Title: Homo sapiens CLEC2B C-type lectin domain family 2 member B

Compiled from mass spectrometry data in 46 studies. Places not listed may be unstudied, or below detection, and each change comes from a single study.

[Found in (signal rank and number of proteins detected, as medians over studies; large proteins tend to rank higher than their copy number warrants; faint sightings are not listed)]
- U937 cells — #1100 of 5400 (6 studies, 540 to 3500)
- OCI cells — #990 of 2900 (1 study)
- skin fibroblasts — #2100 of 7300 (2 studies, 1800 to 2400)
- Hs 766T cells — #1200 of 2400 (2 studies, 1100 to 1400)
- U1 cells (Homo sapiens with Human immunodeficiency virus 1) — #2200 of 6400 (1 study)
- PSN1 cells — #3600 of 8900 (1 study)
- T47D cells — #3100 of 5900 (1 study)
- CD4+ T cells — #3600 of 7700 (2 studies, 3200 to 4000)
- MUTZ-3 cells — #2700 of 4200 (1 study)
- LPS141 cells — #3500 of 6600 (1 study)
- KG-1a cells — #3400 of 6000 (1 study)
- tumor pericytes — #3300 of 5600 (1 study)
- T cells — #3300 of 4900 (2 studies, 2900 to 3700)
- dermal fibroblasts — #4000 of 7200 (2 studies, 3200 to 4800)
- cardiac endothelial cells — #4400 of 8400 (1 study)
- ML-2 cells — #3700 of 5800 (1 study)
- liver endothelial cells — #4600 of 8400 (1 study)
- lung endothelial cells — #4700 of 8500 (1 study)
- LP-1 cells — #4800 of 8100 (1 study)
- thoracic aorta — #4400 of 6800 (1 study)
- leukemic stem/progenitor cells — #4800 of 7800 (1 study)
- blood outgrowth endothelial cells — #5000 of 8300 (1 study)
- mobilized peripheral blood CD34+ cells — #5100 of 8300 (1 study)
- Ewing sarcoma cells — #5000 of 7300 (1 study)
- MIA PaCa-2 cells — #5500 of 8600 (1 study)
- aortic endothelial cells — #5700 of 8600 (1 study)
- kidney endothelial cells — #5900 of 8500 (1 study)

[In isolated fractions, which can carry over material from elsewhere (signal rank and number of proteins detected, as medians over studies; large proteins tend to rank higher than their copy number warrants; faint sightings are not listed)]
- SEM cells, cell surface — #410 of 2400 (1 study)
- skin, amyloid fibril extract — #500 of 1900 (1 study)

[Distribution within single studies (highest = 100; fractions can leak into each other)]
- SEM cells cell surface 100, BV-173 cells cell surface 36, REH cells cell surface 24, TOM-1 cells cell surface 18, down to BEL-1 cells cell surface 11
- U-937 cells 100, KG-1a cells 10, ML-2 cells 9, KG-1 cells 5, down to UT-7 cells 1
- SEM cells 100, Kasumi-10 cells 72, ALL-PO cells 32, TALL-104 cells 32, down to P30-OHKUBO cells 5
- NOMO-1 cells 100, K562 cells 15, MOLM-16 cells 14

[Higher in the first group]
- gemcitabine plus JNK-IN-8 vs gemcitabine alone — human A375 melanoma cells — 1.9-fold (n=3)
- gefitinib (48 h) vs untreated, both with control siRNA — human A431 epidermoid carcinoma cells — 1.9-fold (n=3)
- osteogenic induction for 14 days vs growth medium (day 0), mock control cells — human ASC/TERT1 adipose-derived mesenchymal stem cells carrying an empty vector — 2.1-fold (n=3)
- interferon gamma vs untreated — cultured human brain endothelial cells — 2-fold (n=3)
- 100 U interferon-beta vs vehicle at time point 6 — primary human CD4 T cells — 1.7-fold (n=4)
- 100 U interferon-beta vs vehicle at time point 7 — primary human CD4 T cells — 2-fold (n=4)
- 1000 U interferon-beta vs vehicle at time point 7 — primary human CD4 T cells — 2.1-fold (n=4)
- Torin plus ATR inhibitor vs Torin alone — cultured human cells (FamC set) — 3.9-fold (n=4)
- Torin plus ATR inhibitor vs Torin alone — cultured human cells (FamB set) — 2.6-fold (n=4)
- DRESS vs healthy skin — pan-cytokeratin-positive keratinocytes laser-microdissected from FFPE skin biopsies of people — 1.8-fold (n=5)
- HSV-1 infection 36 h vs 0 h — human gingival fibroblasts cultured in vitro — 1.6-fold (n=3)
- triciribine (24 h) vs DMSO (24 h) — human KASUMI-10 acute lymphoblastic leukemia cells — 1.6-fold (n=4)
- MALAT1 knockdown vs negative control — human LM3 hepatocellular carcinoma cells — 3.6-fold (n=3)
- EL133 vs Bardoxolone — human U2OS cells — 1.8-fold (n=4)
- aging vs control — human WI-38 fibroblast cells — 1.7-fold

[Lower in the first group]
- iPSC 201B7 vs parental dermal fibroblasts — human induced pluripotent stem cells 201B7 vs human dermal fibroblasts HDF1388 in culture — quantified only in Fibroblasts (n=3)
- EZH2 inhibitor vs DMSO — human OCI-Ly8 diffuse large B cell lymphoma cells — 1.7-fold (n=4)
- chronic vs acute stimulation at day 6 — in vitro stimulated primary human T cells — 3.5-fold (n=3)
- chronic vs acute stimulation at day 8 — in vitro stimulated primary human T cells — 2.4-fold (n=3)
- Bardoxolone vs DMSO — human U2OS cells — 1.6-fold (n=4)

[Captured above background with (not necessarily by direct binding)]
- anti-PD-L1 proximity biotinylation pull-down vs IgG1 isotype control — streptavidin pull-downs of surface proximity-biotinylated proteins from human BLM melanoma cells — 3.2-fold (n=3)
- OB-b3 probe (1 µM) vs null probe (20 µM) — biotin-azide Neutravidin pull-downs of photo-crosslinked probe-labelled proteins from human SJSA-1 cells — quantified only in OB-b3 probe (n=4)

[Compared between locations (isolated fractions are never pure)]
- membrane/organelle fraction vs cytosol, resting cells — Homo sapiens CD4+ T cells — 2.6-fold higher (n=3)
- immortalized HCMEC/D3 cells vs primary HBMVEC — Homo sapiens — 1.6-fold higher (n=3)